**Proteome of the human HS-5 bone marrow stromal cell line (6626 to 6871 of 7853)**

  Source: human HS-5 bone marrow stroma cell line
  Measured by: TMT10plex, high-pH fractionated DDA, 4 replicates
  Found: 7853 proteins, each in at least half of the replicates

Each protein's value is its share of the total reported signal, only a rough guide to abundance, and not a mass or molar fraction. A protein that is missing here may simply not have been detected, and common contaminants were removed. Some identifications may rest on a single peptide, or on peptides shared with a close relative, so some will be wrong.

symbol,name,share (ppm)
MARS2,"Methionine--tRNA ligase, mitochondrial",6.4
HAUS8,HAUS augmin-like complex subunit 8,6.4
C2CD2L,Phospholipid transfer protein C2CD2L,6.4
TUFT1,Tuftelin,6.3
SRF,Serum response factor,6.3
PKD1L2,Polycystic kidney disease protein 1-like 2,6.3
SELT,Selenoprotein T,6.3
C2orf76,UPF0538 protein C2orf76,6.3
STEAP2,Metalloreductase STEAP2,6.3
RGP1,RAB6A-GEF complex partner protein 2,6.3
MIF4GD,MIF4G domain-containing protein,6.3
SEPHS2,"Selenide, water dikinase 2",6.3
GSTA4,Glutathione S-transferase A4,6.3
PRXL2A,Peroxiredoxin-like 2A,6.3
ICE1,Little elongation complex subunit 1,6.3
DNPH1,2'-deoxynucleoside 5'-phosphate N-hydrolase 1,6.3
IBA57,"Iron-sulfur cluster assembly factor IBA57, mitochondrial",6.3
SAPCD2,Suppressor APC domain-containing protein 2,6.3
TADA3,Transcriptional adapter 3,6.3
SLC35A3,UDP-N-acetylglucosamine transporter,6.3
PHF20,PHD finger protein 20,6.2
TSPAN31,Tetraspanin-31,6.2
BLOC1S1,Biogenesis of lysosome-related organelles complex 1 subunit 1,6.2
MYPN,Myopalladin,6.2
TICAM1,TIR domain-containing adapter molecule 1,6.2
ZDHHC6,Palmitoyltransferase ZDHHC6,6.2
CIAO2B,Cytosolic iron-sulfur assembly component 2B,6.2
KIAA0430,Meiosis arrest female protein 1,6.2
SPPL2B,Signal peptide peptidase-like 2B,6.2
VWA7,von Willebrand factor A domain-containing protein 7,6.2
SLC38A9,Sodium-coupled neutral amino acid transporter 9,6.2
C5orf24,UPF0461 protein C5orf24,6.2
WRAP73,"WD repeat domain 8, isoform CRA_c",6.2
CNIH4,Protein cornichon homolog 4,6.2
SH2B3,SH2B adapter protein 3,6.2
MTFR1L,Mitochondrial fission regulator 1-like,6.2
PYURF,"Protein preY, mitochondrial",6.2
OVCA2,Esterase OVCA2,6.2
ACSL5,Long-chain-fatty-acid--CoA ligase 5,6.2
DHDDS,Dehydrodolichyl diphosphate synthase complex subunit DHDDS,6.1
LIMD2,LIM domain-containing protein 2,6.1
FAM76B,Protein FAM76B,6.1
INO80E,INO80 complex subunit E,6.1
PCGF5,Polycomb group RING finger protein 5,6.1
SSH1,Protein phosphatase Slingshot homolog 1,6.1
NKAPD1,Uncharacterized protein NKAPD1,6.1
RHBDF1,Inactive rhomboid protein 1,6.1
FAIM,Fas apoptotic inhibitory molecule 1,6.1
DERPC,Decreased expression in renal and prostate cancer protein,6.1
UPRT,Uncharacterized protein,6.1
ANGEL2,Protein angel homolog 2,6.1
SAMD8,Sphingomyelin synthase-related protein 1,6.1
MYO3B,Myosin-IIIb,6.1
GPRC5A,Retinoic acid-induced protein 3,6.1
TAB2,TGF-beta-activated kinase 1 and MAP3K7-binding protein 2,6.1
LIN37,Protein lin-37 homolog,6.1
TMEM104,Transmembrane protein 104,6
POC5,Centrosomal protein POC5,6
TMEM39B,Transmembrane protein 39B,6
CALB2,Calretinin,6
OR51E2,Olfactory receptor 51E2,6
CNPY4,Protein canopy homolog 4,6
MAN2A2,Alpha-mannosidase,6
FRRS1,Ferric-chelate reductase 1,6
ADGB,Androglobin,6
IFFO2,Intermediate filament family orphan 2,6
RGN,Regucalcin,6
MSI2,RNA-binding protein Musashi homolog 2,6
SLC25A40,Mitochondrial glutathione transporter SLC25A40,6
PPARD,Peroxisome proliferator-activated receptor delta,6
CYTH3,Cytohesin-3,6
COL16A1,Collagen alpha-1(XVI) chain,6
TUBE1,Tubulin epsilon chain,6
GTPBP8,GTP-binding protein 8,5.9
COQ6,"Ubiquinone biosynthesis monooxygenase COQ6, mitochondrial",5.9
GSKIP,GSK3B-interacting protein,5.9
NDEL1,Nuclear distribution protein nudE-like 1,5.9
PHACTR4,Phosphatase and actin regulator 4,5.9
GRK5,G protein-coupled receptor kinase 5,5.9
ELP5,Elongator complex protein 5,5.9
ZNF718,Zinc finger protein 718,5.9
PGAP2,Post-GPI attachment to proteins factor 2,5.9
ULK1,Serine/threonine-protein kinase ULK1,5.9
LIX1,Protein limb expression 1 homolog,5.9
PEX12,Peroxisome assembly protein 12,5.9
CHST12,Carbohydrate sulfotransferase 12,5.9
SLC8A1,Sodium/calcium exchanger 1,5.9
PLAT,Tissue-type plasminogen activator,5.9
PALB2,Partner and localizer of BRCA2,5.8
RSPRY1,RING finger and SPRY domain-containing protein 1,5.8
MOCS1,Molybdenum cofactor biosynthesis protein 1,5.8
LRP8,Low-density lipoprotein receptor-related protein 8,5.8
DCN,Decorin,5.8
NOL3,Nucleolar protein 3,5.8
RGPD3,RanBP2-like and GRIP domain-containing protein 3,5.8
C8orf33,UPF0488 protein C8orf33,5.8
CD9,Tetraspanin,5.8
PHACTR3,Phosphatase and actin regulator 3,5.8
PLEKHA3,Pleckstrin homology domain-containing family A member 3,5.8
SPANXD,Sperm protein associated with the nucleus on the X chromosome D,5.8
LTBP2,Latent-transforming growth factor beta-binding protein 2,5.8
CYSTM1,Cysteine-rich and transmembrane domain-containing protein 1,5.8
EIF1AD,Probable RNA-binding protein EIF1AD,5.8
TNFRSF1A,Tumor necrosis factor receptor superfamily member 1A,5.8
EVI2B,Protein EVI2B,5.7
SMYD4,Protein-lysine N-methyltransferase SMYD4,5.7
DPY19L4,Probable C-mannosyltransferase DPY19L4,5.7
RAB3D,Ras-related protein Rab-3D,5.7
HGSNAT,Heparan-alpha-glucosaminide N-acetyltransferase,5.7
PCGF2,Polycomb group RING finger protein 2,5.7
SH3BGRL2,SH3 domain-binding glutamic acid-rich-like protein 2,5.7
CCDC115,Coiled-coil domain-containing protein 115,5.7
MRPL34,"39S ribosomal protein L34, mitochondrial",5.7
APCDD1L,Protein APCDD1-like,5.7
HSCB,Iron-sulfur cluster co-chaperone protein HscB,5.7
CAMKMT,Calmodulin-lysine N-methyltransferase,5.7
BRPF3,Bromodomain and PHD finger-containing protein 3,5.7
CCNY,Cyclin-Y,5.7
TFAP4,Transcription factor AP-4,5.7
RCHY1,RING finger and CHY zinc finger domain-containing protein 1,5.6
HSP90AA4P,Putative heat shock protein HSP 90-alpha A4,5.6
TMEM141,Transmembrane protein 141,5.6
DUSP11,RNA/RNP complex-1-interacting phosphatase,5.6
TNFRSF8,Tumor necrosis factor receptor superfamily member 8,5.6
NCAM1,Neural cell adhesion molecule 1,5.6
TOR3A,Torsin-3A,5.6
GTPBP3,"5-taurinomethyluridine-[tRNA] synthase subunit GTPB3, mitochondrial",5.6
PTPRA,Receptor-type tyrosine-protein phosphatase alpha,5.6
PABPN1,Polyadenylate-binding protein 2,5.6
COQ3,"Ubiquinone biosynthesis O-methyltransferase, mitochondrial",5.6
ELOF1,"Elongation factor 1 homolog (S. cerevisiae), isoform CRA_a",5.6
AP5M1,AP-5 complex subunit mu-1,5.6
LPCAT3,Lysophospholipid acyltransferase 5,5.6
IQSEC2,IQ motif and SEC7 domain-containing protein 2,5.6
TRIT1,tRNA dimethylallyltransferase,5.6
ZNF197,Zinc finger protein 197,5.5
ACTR5,Actin-related protein 5,5.5
ZNF121,Zinc finger protein 121,5.5
EFNB1,Ephrin-B1,5.5
ZCRB1,Zinc finger CCHC-type and RNA-binding motif-containing protein 1,5.5
POMP,Proteasome maturation protein,5.5
ULK3,Serine/threonine-protein kinase ULK3,5.5
KL,Klotho,5.5
CREB1,Cyclic AMP-responsive element-binding protein 1,5.5
NFYA,Nuclear transcription factor Y subunit alpha,5.5
CMTM6,CKLF-like MARVEL transmembrane domain-containing protein 6,5.5
APOBEC3C,DNA dC->dU-editing enzyme APOBEC-3C,5.5
TMEM123,Porimin,5.5
ZFYVE27,Protrudin,5.5
GULP1,PTB domain-containing engulfment adapter protein 1,5.5
GPR39,G-protein coupled receptor 39,5.5
NT5C,"5'(3')-deoxyribonucleotidase, cytosolic type",5.5
RDH13,Retinol dehydrogenase 13,5.5
TMEM161A,Transmembrane protein 161A,5.4
GATAD1,GATA zinc finger domain-containing protein 1,5.4
SLC35A2,UDP-galactose translocator,5.4
TBC1D20,TBC1 domain family member 20,5.4
HAUS5,HAUS augmin-like complex subunit 5,5.4
EIF4EBP2,Eukaryotic translation initiation factor 4E-binding protein 2,5.4
DNAJC30,"DnaJ homolog subfamily C member 30, mitochondrial",5.4
SDHAF4,"Succinate dehydrogenase assembly factor 4, mitochondrial",5.4
TIPIN,TIMELESS-interacting protein,5.4
PARL,"Presenilin-associated rhomboid-like protein, mitochondrial",5.4
ALKBH4,Alpha-ketoglutarate-dependent dioxygenase alkB homolog 4,5.4
NFIB,Nuclear factor 1,5.4
YY2,Transcription factor YY2,5.4
FARP2,"FERM, ARHGEF and pleckstrin domain-containing protein 2",5.4
RBPMS,"HCG2043421, isoform CRA_c",5.4
ANKH,Mineralization regulator ANKH,5.4
FBXO6,F-box only protein 6,5.4
ITM2C,Integral membrane protein 2C,5.4
FGD5,FGD5 protein,5.4
ITGBL1,Integrin beta-like protein 1,5.4
DENND4B,DENN domain-containing protein 4B,5.3
hCG_2039566,Histone H2A,5.3
NOTCH1,Neurogenic locus notch homolog protein 1,5.3
TMEM97,Transmembrane protein 97,5.3
CMC4,Cx9C motif-containing protein 4,5.3
PPTC7,Protein phosphatase PTC7 homolog,5.3
TPCN1,Two pore calcium channel protein 1,5.3
ZNF43,Zinc finger protein 43,5.3
MIS18BP1,Mis18-binding protein 1,5.3
TANGO2,Transport and Golgi organization protein 2 homolog,5.3
ALDH1A2,Retinal dehydrogenase 2,5.3
AMMECR1,Nuclear protein AMMECR1,5.3
MEF2C,Myocyte-specific enhancer factor 2C,5.3
MTIF3,"Translation initiation factor IF-3, mitochondrial",5.3
CHCHD2P9,"Putative coiled-coil-helix-coiled-coil-helix domain-containing protein CHCHD2P9, mitochondrial",5.3
RNF169,E3 ubiquitin-protein ligase RNF169,5.3
DAOA,D-amino acid oxidase activator,5.3
TCTN3,Chromosome 10 open reading frame 61,5.3
DEF8,Differentially expressed in FDCP 8 homolog,5.3
MORC4,MORC family CW-type zinc finger protein 4,5.3
RNF145,RING finger protein 145,5.3
UBAC1,Ubiquitin-associated domain-containing protein 1,5.2
SEC16B,Protein transport protein Sec16B,5.2
ZNF865,Zinc finger protein 865,5.2
ZBTB8OS,Protein archease,5.2
BCL2L2,Bcl-2-like protein 2,5.2
VPS9D1,VPS9 domain-containing protein 1,5.2
ZBTB33,Transcriptional regulator Kaiso,5.2
CPM,Carboxypeptidase M,5.2
FZR1,Fizzy-related protein homolog,5.2
DCAF16,DDB1- and CUL4-associated factor 16,5.2
AKTIP,AKT-interacting protein,5.2
RMI2,RecQ-mediated genome instability protein 2,5.2
BTN3A3,Butyrophilin subfamily 3 member A3,5.2
PPP1R11,E3 ubiquitin-protein ligase PPP1R11,5.2
GCA,Grancalcin,5.2
TAF3,Transcription initiation factor TFIID subunit 3,5.2
BTN3A2,Butyrophilin subfamily 3 member A2,5.1
ZNF618,Zinc finger protein 618,5.1
ARMCX5,Armadillo repeat-containing X-linked protein 5,5.1
FIGNL1,Fidgetin-like protein 1,5.1
FBXO4,F-box only protein 4,5.1
ALKBH8,tRNA (carboxymethyluridine(34)-5-O)-methyltransferase ALKBH8,5.1
ENC1,Ectoderm-neural cortex protein 1,5.1
USP9Y,Ubiquitin carboxyl-terminal hydrolase 9Y,5.1
CDK14,Cyclin-dependent kinase 14,5.1
XYLT1,Xylosyltransferase 1,5.1
MAFG,Transcription factor MafG,5.1
RPL26L1,Ribosomal protein uL24-like,5.1
LRRC32,Transforming growth factor beta activator LRRC32,5.1
DKK1,Dickkopf-related protein 1,5.1
FBXL17,F-box and leucine-rich repeat protein 17,5.1
ULBP3,UL16-binding protein 3,5.1
ATG4A,Cysteine protease ATG4A,5.1
ATL1,Atlastin-1,5.1
PRKAG2,5'-AMP-activated protein kinase subunit gamma-2,5.1
LRCH4,Leucine-rich repeat and calponin homology domain-containing protein 4,5.1
C12ORF43,Protein CUSTOS,5.1
RFXANK,DNA-binding protein RFXANK,5.1
RYBP,RING1 and YY1-binding protein,5.1
STOML1,Stomatin-like protein 1,5.1
CENPU,Centromere protein U,5.1
PANK3,Pantothenate kinase 3,5.1
CUTC,Copper homeostasis protein cutC homolog,5
SLC25A15,Mitochondrial ornithine transporter 1,5
ATP5S,ATP synthase coupling factor B-like 1,5
IPMK,Inositol polyphosphate multikinase,5
DENND2B,DENN domain-containing protein 2B,5
C1orf174,UPF0688 protein C1orf174,5
INHBA,Inhibin beta A chain,5
NDUFB6,NADH dehydrogenase [ubiquinone] 1 beta subcomplex subunit 6,5
PCBD2,Pterin-4-alpha-carbinolamine dehydratase 2,5
SLC10A4,Sodium/bile acid cotransporter 4,5